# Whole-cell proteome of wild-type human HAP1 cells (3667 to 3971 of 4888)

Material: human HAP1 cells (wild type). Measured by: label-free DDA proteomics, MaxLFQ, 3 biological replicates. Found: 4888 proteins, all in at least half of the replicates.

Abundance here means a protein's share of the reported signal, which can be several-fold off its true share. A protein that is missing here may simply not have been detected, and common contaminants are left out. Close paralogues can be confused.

3667. CD81 – CD81 antigen; 22 ppm
3668. CNOT6 – CCR4-NOT transcription complex subunit 6; 22 ppm
3669. CIT – Citron Rho-interacting kinase; 22 ppm
3670. DHRS7 – Dehydrogenase/reductase SDR family member 7; 22 ppm
3671. ATL3 – Atlastin-3; 22 ppm
3672. USP19 – Ubiquitin carboxyl-terminal hydrolase 19; 22 ppm
3673. PPP1R18 – Phostensin; 22 ppm
3674. POLR3C – DNA-directed RNA polymerase III subunit RPC3; 22 ppm
3675. ARMCX3 – Armadillo repeat-containing X-linked protein 3; 22 ppm
3676. MRPS9 – Small ribosomal subunit protein uS9m; 22 ppm
3677. PTPN1 – Tyrosine-protein phosphatase non-receptor type 1; 22 ppm
3678. SNX7 – Sorting nexin-7; 22 ppm
3679. MKI67 – Proliferation marker protein Ki-67; 22 ppm
3680. ATL2 – Atlastin-2; 22 ppm
3681. SPEN – Msx2-interacting protein; 22 ppm
3682. DUSP12 – Dual specificity protein phosphatase 12; 22 ppm
3683. CEP131 – Centrosomal protein of 131 kDa; 22 ppm
3684. HTRA2 – Serine protease HTRA2, mitochondrial; 22 ppm
3685. IFI30 – Gamma-interferon-inducible lysosomal thiol reductase; 22 ppm
3686. RHOG – Rho-related GTP-binding protein RhoG; 22 ppm
3687. UNK – RING finger protein unkempt homolog; 22 ppm
3688. MACROH2A2 – Core histone macro-H2A.2; 22 ppm
3689. MEX3B – RNA-binding protein MEX3B; 22 ppm
3690. UBE2H – Ubiquitin-conjugating enzyme E2 H; 22 ppm
3691. SEPTIN10 – Septin-10; 22 ppm
3692. FSD1 – Fibronectin type III and SPRY domain-containing protein 1; 22 ppm
3693. IMPA2 – Inositol monophosphatase 2; 22 ppm
3694. CMAS – N-acylneuraminate cytidylyltransferase; 22 ppm
3695. RBM38 – RNA-binding protein 38; 22 ppm
3696. AGK – Acylglycerol kinase, mitochondrial; 22 ppm
3697. TOM1L1 – TOM1-like protein 1; 21 ppm
3698. MLST8 – Target of rapamycin complex subunit LST8; 21 ppm
3699. ZWILCH – Protein zwilch homolog; 21 ppm
3700. RANGRF – Ran guanine nucleotide release factor; 21 ppm
3701. PTRH2 – Peptidyl-tRNA hydrolase 2, mitochondrial; 21 ppm
3702. DUS3L – tRNA-dihydrouridine(47) synthase [NAD(P)(+)]-like; 21 ppm
3703. NCS1 – Neuronal calcium sensor 1; 21 ppm
3704. WDR89 – WD repeat-containing protein 89; 21 ppm
3705. PSTPIP2 – Proline-serine-threonine phosphatase-interacting protein 2; 21 ppm
3706. SYNJ2BP – Synaptojanin-2-binding protein; 21 ppm
3707. CTSA – Lysosomal protective protein; 21 ppm
3708. RBM7 – RNA-binding protein 7; 21 ppm
3709. ANKMY2 – Ankyrin repeat and MYND domain-containing protein 2; 21 ppm
3710. CCNB2 – G2/mitotic-specific cyclin-B2; 21 ppm
3711. WDR48 – WD repeat-containing protein 48; 21 ppm
3712. NDUFB10 – NADH dehydrogenase [ubiquinone] 1 beta subcomplex subunit 10; 21 ppm
3713. MORF4L1 – Mortality factor 4-like protein 1; 21 ppm
3714. SEC61B – Protein transport protein Sec61 subunit beta; 21 ppm
3715. DDX49 – Probable ATP-dependent RNA helicase DDX49; 21 ppm
3716. NRAS – GTPase NRas; 21 ppm
3717. RCOR2 – REST corepressor 2; 21 ppm
3718. VPS11 – Vacuolar protein sorting-associated protein 11 homolog; 21 ppm
3719. GID8 – Glucose-induced degradation protein 8 homolog; 21 ppm
3720. COMMD9 – COMM domain-containing protein 9; 21 ppm
3721. DDX59 – Probable ATP-dependent RNA helicase DDX59; 21 ppm
3722. ITGA2 – Integrin alpha-2; 21 ppm
3723. WDCP – WD repeat and coiled-coil-containing protein; 21 ppm
3724. GPC4 – Glypican-4; 21 ppm
3725. WDR47 – WD repeat-containing protein 47; 21 ppm
3726. CCDC59 – Thyroid transcription factor 1-associated protein 26; 21 ppm
3727. NIPBL – Nipped-B-like protein; 21 ppm
3728. HDAC4 – Histone deacetylase 4; 21 ppm
3729. DDB2 – DNA damage-binding protein 2; 21 ppm
3730. SCD – Stearoyl-CoA desaturase; 21 ppm
3731. LUZP1 – Leucine zipper protein 1; 21 ppm
3732. NOL3 – Nucleolar protein 3; 21 ppm
3733. ATP6V0A1 – V-type proton ATPase 116 kDa subunit a 1; 21 ppm
3734. PRR14L – Protein PRR14L; 21 ppm
3735. ANKRD13A – Ankyrin repeat domain-containing protein 13A; 21 ppm
3736. MZT1 – Mitotic-spindle organizing protein 1; 21 ppm
3737. TP53I3 – Quinone oxidoreductase PIG3; 21 ppm
3738. CEP41 – Centrosomal protein of 41 kDa; 21 ppm
3739. ABT1 – Activator of basal transcription 1; 21 ppm
3740. RNASEH2C – Ribonuclease H2 subunit C; 21 ppm
3741. CBX8 – Chromobox protein homolog 8; 21 ppm
3742. INF2 – Inverted formin-2; 21 ppm
3743. MRPL9 – Large ribosomal subunit protein bL9m; 21 ppm
3744. STXBP2 – Syntaxin-binding protein 2; 21 ppm
3745. CPNE7 – Copine-7; 21 ppm
3746. MED25 – Mediator of RNA polymerase II transcription subunit 25; 21 ppm
3747. INTS7 – Integrator complex subunit 7; 21 ppm
3748. STK3 – Serine/threonine-protein kinase 3; 21 ppm
3749. YY1 – Transcriptional repressor protein YY1; 21 ppm
3750. ARID3B – AT-rich interactive domain-containing protein 3B; 21 ppm
3751. STAT2 – Signal transducer and activator of transcription 2; 21 ppm
3752. WDR74 – WD repeat-containing protein 74; 21 ppm
3753. CENPK – Centromere protein K; 21 ppm
3754. NUB1 – NEDD8 ultimate buster 1; 21 ppm
3755. ATG9A – Autophagy-related protein 9A; 21 ppm
3756. ERI1 – 3'-5' exoribonuclease 1; 21 ppm
3757. H6PD – GDH/6PGL endoplasmic bifunctional protein; 21 ppm
3758. GTF2E2 – Transcription initiation factor IIE subunit beta; 20 ppm
3759. TAF4 – Transcription initiation factor TFIID subunit 4; 20 ppm
3760. TRIM47 – E3 ubiquitin-protein ligase TRIM47; 20 ppm
3761. EIF5A2 – Eukaryotic translation initiation factor 5A-2; 20 ppm
3762. GCDH – Glutaryl-CoA dehydrogenase, mitochondrial; 20 ppm
3763. MAPT – Microtubule-associated protein tau; 20 ppm
3764. ATG5 – Autophagy protein 5; 20 ppm
3765. RAB9A – Ras-related protein Rab-9A; 20 ppm
3766. THG1L – Probable tRNA(His) guanylyltransferase; 20 ppm
3767. CETN3 – Centrin-3; 20 ppm
3768. LRRC20 – Leucine-rich repeat-containing protein 20; 20 ppm
3769. UXT – Protein UXT; 20 ppm
3770. RNF181 – E3 ubiquitin-protein ligase RNF181; 20 ppm
3771. TAX1BP3 – Tax1-binding protein 3; 20 ppm
3772. XIAP – E3 ubiquitin-protein ligase XIAP; 20 ppm
3773. NFATC2IP – NFATC2-interacting protein; 20 ppm
3774. RPTOR – Regulatory-associated protein of mTOR; 20 ppm
3775. PPFIBP1 – Liprin-beta-1; 20 ppm
3776. EIF2D – Eukaryotic translation initiation factor 2D; 20 ppm
3777. FAM162A – Protein FAM162A; 20 ppm
3778. PHRF1 – PHD and RING finger domain-containing protein 1; 20 ppm
3779. KLHL22 – Kelch-like protein 22; 20 ppm
3780. SPINDOC – Spindlin interactor and repressor of chromatin-binding protein; 20 ppm
3781. GLRX – Glutaredoxin-1; 20 ppm
3782. MRPL48 – Large ribosomal subunit protein mL48; 20 ppm
3783. SPECC1L – Cytospin-A; 20 ppm
3784. P4HA2 – Prolyl 4-hydroxylase subunit alpha-2; 20 ppm
3785. PUM2 – Pumilio homolog 2; 20 ppm
3786. CUX1 – Homeobox protein cut-like 1; 20 ppm
3787. PAN2 – PAN2-PAN3 deadenylation complex catalytic subunit PAN2; 20 ppm
3788. DHX57 – Putative ATP-dependent RNA helicase DHX57; 20 ppm
3789. PGM5 – Phosphoglucomutase-like protein 5; 20 ppm
3790. MT-ATP6 – ATP synthase F(0) complex subunit a; 20 ppm
3791. MIOS – GATOR2 complex protein MIOS; 20 ppm
3792. EPN2 – Epsin-2; 20 ppm
3793. SLC25A13 – Electrogenic aspartate/glutamate antiporter SLC25A13, mitochondrial; 20 ppm
3794. DNAAF10 – Dynein axonemal assembly factor 10; 20 ppm
3795. VPS50 – Syndetin; 20 ppm
3796. DPCD – Protein DPCD; 20 ppm
3797. SAMD4B – Protein Smaug homolog 2; 20 ppm
3798. HSPA12A – Heat shock 70 kDa protein 12A; 20 ppm
3799. ABCD3 – ATP-binding cassette sub-family D member 3; 20 ppm
3800. ISCA2 – Iron-sulfur cluster assembly 2 homolog, mitochondrial; 20 ppm
3801. NME7 – Nucleoside diphosphate kinase homolog 7; 20 ppm
3802. OPLAH – 5-oxoprolinase; 20 ppm
3803. DGUOK – Deoxyguanosine kinase, mitochondrial; 20 ppm
3804. MEAK7 – MTOR-associated protein MEAK7; 20 ppm
3805. ALDH3A2 – Aldehyde dehydrogenase family 3 member A2; 20 ppm
3806. BSDC1 – BSD domain-containing protein 1; 20 ppm
3807. ATG12 – Ubiquitin-like protein ATG12; 20 ppm
3808. TCEAL4 – Transcription elongation factor A protein-like 4; 20 ppm
3809. KIF3A – Kinesin-like protein KIF3A; 20 ppm
3810. DAGLB – Diacylglycerol lipase-beta; 20 ppm
3811. UTP25 – U3 small nucleolar RNA-associated protein 25 homolog; 20 ppm
3812. SYN3 – Synapsin-3; 20 ppm
3813. WIPI2 – WD repeat domain phosphoinositide-interacting protein 2; 20 ppm
3814. ARHGEF18 – Rho guanine nucleotide exchange factor 18; 20 ppm
3815. CASTOR2 – Cytosolic arginine sensor for mTORC1 subunit 2; 20 ppm
3816. SLC2A1 – Solute carrier family 2, facilitated glucose transporter member 1; 20 ppm
3817. CHUK – Inhibitor of nuclear factor kappa-B kinase subunit alpha; 20 ppm
3818. DGLUCY – D-glutamate cyclase, mitochondrial; 20 ppm
3819. MRPL3 – Large ribosomal subunit protein uL3m; 20 ppm
3820. RAB12 – Ras-related protein Rab-12; 20 ppm
3821. DLGAP5 – Disks large-associated protein 5; 20 ppm
3822. ULK3 – Serine/threonine-protein kinase ULK3; 20 ppm
3823. MTR – Methionine synthase; 20 ppm
3824. SPATS2L – SPATS2-like protein; 20 ppm
3825. CFAP36 – Cilia- and flagella-associated protein 36; 20 ppm
3826. IRF2BPL – Probable E3 ubiquitin-protein ligase IRF2BPL; 20 ppm
3827. EIF1AD – Probable RNA-binding protein EIF1AD; 20 ppm
3828. HAUS8 – HAUS augmin-like complex subunit 8; 20 ppm
3829. RPS19BP1 – Active regulator of SIRT1; 20 ppm
3830. MED23 – Mediator of RNA polymerase II transcription subunit 23; 20 ppm
3831. MPP2 – MAGUK p55 subfamily member 2; 20 ppm
3832. CDCA8 – Borealin; 20 ppm
3833. NAAA – N-acylethanolamine-hydrolyzing acid amidase; 20 ppm
3834. CLP1 – Polyribonucleotide 5'-hydroxyl-kinase Clp1; 20 ppm
3835. DGKA – Diacylglycerol kinase alpha; 20 ppm
3836. NCK2 – Cytoplasmic protein NCK2; 20 ppm
3837. FOXRED1 – FAD-dependent oxidoreductase domain-containing protein 1; 20 ppm
3838. TBPL1 – TATA box-binding protein-like 1; 19 ppm
3839. RFLNB – Refilin-B; 19 ppm
3840. DBT – Lipoamide acyltransferase component of branched-chain alpha-keto acid dehydrogenase complex, mitochondrial; 19 ppm
3841. COG2 – Conserved oligomeric Golgi complex subunit 2; 19 ppm
3842. COBLL1 – Cordon-bleu protein-like 1; 19 ppm
3843. SCCPDH – Saccharopine dehydrogenase-like oxidoreductase; 19 ppm
3844. RANBP6 – Ran-binding protein 6; 19 ppm
3845. NBAS – NBAS subunit of NRZ tethering complex; 19 ppm
3846. ZNF462 – Zinc finger protein 462; 19 ppm
3847. BRD1 – Bromodomain-containing protein 1; 19 ppm
3848. WDR55 – WD repeat-containing protein 55; 19 ppm
3849. SDHAF4 – Succinate dehydrogenase assembly factor 4, mitochondrial; 19 ppm
3850. ASF1B – Histone chaperone ASF1B; 19 ppm
3851. PRMT9 – Protein arginine N-methyltransferase 9; 19 ppm
3852. ARMC8 – Armadillo repeat-containing protein 8; 19 ppm
3853. TPBG – Trophoblast glycoprotein; 19 ppm
3854. LGALS3 – Galectin-3; 19 ppm
3855. ATE1 – Arginyl-tRNA--protein transferase 1; 19 ppm
3856. ANK2 – Ankyrin-2; 19 ppm
3857. DHX38 – Pre-mRNA-splicing factor ATP-dependent RNA helicase PRP16; 19 ppm
3858. ARPC5L – Actin-related protein 2/3 complex subunit 5-like protein; 19 ppm
3859. NTHL1 – Endonuclease III-like protein 1; 19 ppm
3860. GATC – Glutamyl-tRNA(Gln) amidotransferase subunit C, mitochondrial; 19 ppm
3861. INTS10 – Integrator complex subunit 10; 19 ppm
3862. Q6ZSR9 – Uncharacterized protein FLJ45252; 19 ppm
3863. RSBN1L – Lysine-specific demethylase RSBN1L; 19 ppm
3864. HOMER1 – Homer protein homolog 1; 19 ppm
3865. NADK – NAD kinase; 19 ppm
3866. SH3KBP1 – SH3 domain-containing kinase-binding protein 1; 19 ppm
3867. SLC39A6 – Zinc transporter ZIP6; 19 ppm
3868. TRIP4 – Activating signal cointegrator 1; 19 ppm
3869. RSU1 – Ras suppressor protein 1; 19 ppm
3870. USP8 – Ubiquitin carboxyl-terminal hydrolase 8; 19 ppm
3871. DDX52 – Probable ATP-dependent RNA helicase DDX52; 19 ppm
3872. FUCA2 – Plasma alpha-L-fucosidase; 19 ppm
3873. TTK – Dual specificity protein kinase TTK; 19 ppm
3874. KLC3 – Kinesin light chain 3; 19 ppm
3875. VPS35L – VPS35 endosomal protein-sorting factor-like; 19 ppm
3876. MRPL2 – Large ribosomal subunit protein uL2m; 19 ppm
3877. UFSP2 – Ufm1-specific protease 2; 19 ppm
3878. RBM33 – RNA-binding protein 33; 19 ppm
3879. TCF12 – Transcription factor 12; 19 ppm
3880. PLIN2 – Perilipin-2; 19 ppm
3881. CPT1A – Carnitine O-palmitoyltransferase 1, liver isoform; 19 ppm
3882. MAPRE3 – Microtubule-associated protein RP/EB family member 3; 19 ppm
3883. KHDC4 – KH homology domain-containing protein 4; 19 ppm
3884. RNASEH2B – Ribonuclease H2 subunit B; 19 ppm
3885. FBXO2 – F-box only protein 2; 19 ppm
3886. TASOR2 – Protein TASOR 2; 19 ppm
3887. BRAP – BRCA1-associated protein; 19 ppm
3888. ZC3H7B – Zinc finger CCCH domain-containing protein 7B; 19 ppm
3889. BACC1 – BPTF-associated chromatin complex component 1; 19 ppm
3890. POLR3G – DNA-directed RNA polymerase III subunit RPC7; 19 ppm
3891. FOXJ3 – Forkhead box protein J3; 19 ppm
3892. KIF15 – Kinesin-like protein KIF15; 19 ppm
3893. HMCES – Abasic site processing protein HMCES; 19 ppm
3894. TSC22D1 – TSC22 domain family protein 1; 19 ppm
3895. PAXBP1 – PAX3- and PAX7-binding protein 1; 19 ppm
3896. NFKB1 – Nuclear factor NF-kappa-B p105 subunit; 19 ppm
3897. SKI – Ski oncogene; 19 ppm
3898. RMDN3 – Regulator of microtubule dynamics protein 3; 19 ppm
3899. RRAGD – Ras-related GTP-binding protein D; 19 ppm
3900. RAD18 – E3 ubiquitin-protein ligase RAD18; 19 ppm
3901. MOGS – Mannosyl-oligosaccharide glucosidase; 19 ppm
3902. TSPAN3 – Tetraspanin-3; 19 ppm
3903. MPDU1 – Mannose-P-dolichol utilization defect 1 protein; 19 ppm
3904. ARHGAP8 – Rho GTPase-activating protein 8; 19 ppm
3905. MAPK6 – Mitogen-activated protein kinase 6; 19 ppm
3906. NPTN – Neuroplastin; 19 ppm
3907. ZNF22 – Zinc finger protein 22; 19 ppm
3908. FIBP – Acidic fibroblast growth factor intracellular-binding protein; 19 ppm
3909. PDIA5 – Protein disulfide-isomerase A5; 19 ppm
3910. ZBED1 – E3 SUMO-protein ligase ZBED1; 19 ppm
3911. FOCAD – Focadhesin; 19 ppm
3912. RRP7A – Ribosomal RNA-processing protein 7 homolog A; 19 ppm
3913. FKBP14 – Peptidyl-prolyl cis-trans isomerase FKBP14; 19 ppm
3914. INPP5K – Inositol polyphosphate 5-phosphatase K; 18 ppm
3915. MYOM1 – Myomesin-1; 18 ppm
3916. NUMB – Protein numb homolog; 18 ppm
3917. HMG20B – SWI/SNF-related matrix-associated actin-dependent regulator of chromatin subfamily E member 1-related; 18 ppm
3918. MICALL1 – MICAL-like protein 1; 18 ppm
3919. BCAM – Basal cell adhesion molecule; 18 ppm
3920. RAB28 – Ras-related protein Rab-28; 18 ppm
3921. HSD17B11 – Estradiol 17-beta-dehydrogenase 11; 18 ppm
3922. MT1F – Metallothionein-1F; 18 ppm
3923. CHEK1 – Serine/threonine-protein kinase Chk1; 18 ppm
3924. COG5 – Conserved oligomeric Golgi complex subunit 5; 18 ppm
3925. OSGEPL1 – tRNA N6-adenosine threonylcarbamoyltransferase, mitochondrial; 18 ppm
3926. HDAC9 – Histone deacetylase 9; 18 ppm
3927. GOLIM4 – Golgi integral membrane protein 4; 18 ppm
3928. ECT2 – Protein ECT2; 18 ppm
3929. MED22 – Mediator of RNA polymerase II transcription subunit 22; 18 ppm
3930. CTDP1 – RNA polymerase II subunit A C-terminal domain phosphatase; 18 ppm
3931. LMO7 – LIM domain only protein 7; 18 ppm
3932. RAVER2 – Ribonucleoprotein PTB-binding 2; 18 ppm
3933. APBB1 – Amyloid beta precursor protein binding family B member 1; 18 ppm
3934. CDKN2C – Cyclin-dependent kinase 4 inhibitor C; 18 ppm
3935. MIS12 – Protein MIS12 homolog; 18 ppm
3936. TMLHE – Trimethyllysine dioxygenase, mitochondrial; 18 ppm
3937. CERS2 – Ceramide synthase 2; 18 ppm
3938. C2CD5 – C2 domain-containing protein 5; 18 ppm
3939. ACSL3 – Fatty acid CoA ligase Acsl3; 18 ppm
3940. GLA – Alpha-galactosidase A; 18 ppm
3941. NSMCE3 – Non-structural maintenance of chromosomes element 3 homolog; 18 ppm
3942. PRORP – Mitochondrial ribonuclease P catalytic subunit; 18 ppm
3943. BAG3 – BAG family molecular chaperone regulator 3; 18 ppm
3944. TBP – TATA-box-binding protein; 18 ppm
3945. PXK – PX domain-containing protein kinase-like protein; 18 ppm
3946. SLC4A7 – Sodium bicarbonate cotransporter 3; 18 ppm
3947. IRAK1 – Interleukin-1 receptor-associated kinase 1; 18 ppm
3948. MB21D2 – Nucleotidyltransferase MB21D2; 18 ppm
3949. TBK1 – Serine/threonine-protein kinase TBK1; 18 ppm
3950. C1orf174 – UPF0688 protein C1orf174; 18 ppm
3951. AKT3 – RAC-gamma serine/threonine-protein kinase; 18 ppm
3952. GATM – Glycine amidinotransferase, mitochondrial; 18 ppm
3953. SPTLC1 – Serine palmitoyltransferase 1; 18 ppm
3954. DDX55 – ATP-dependent RNA helicase DDX55; 18 ppm
3955. ATG7 – Ubiquitin-like modifier-activating enzyme ATG7; 18 ppm
3956. MED9 – Mediator of RNA polymerase II transcription subunit 9; 18 ppm
3957. NSMCE2 – E3 SUMO-protein ligase NSE2; 18 ppm
3958. GALNT11 – Polypeptide N-acetylgalactosaminyltransferase 11; 18 ppm
3959. BNIP1 – Vesicle transport protein SEC20; 18 ppm
3960. MAVS – Mitochondrial antiviral-signaling protein; 18 ppm
3961. METTL26 – Methyltransferase-like 26; 18 ppm
3962. KLHL13 – Kelch-like protein 13; 18 ppm
3963. COL6A1 – Collagen alpha-1(VI) chain; 18 ppm
3964. HAUS2 – HAUS augmin-like complex subunit 2; 18 ppm
3965. ZC3H4 – Zinc finger CCCH domain-containing protein 4; 18 ppm
3966. KIF22 – Kinesin-like protein KIF22; 18 ppm
3967. RPP40 – Ribonuclease P protein subunit p40; 18 ppm
3968. NIN – Ninein; 18 ppm
3969. FKBP7 – Peptidyl-prolyl cis-trans isomerase FKBP7; 18 ppm
3970. DDHD2 – Triacylglycerol hydrolase DDHD2; 18 ppm
3971. INTS8 – Integrator complex subunit 8; 18 ppm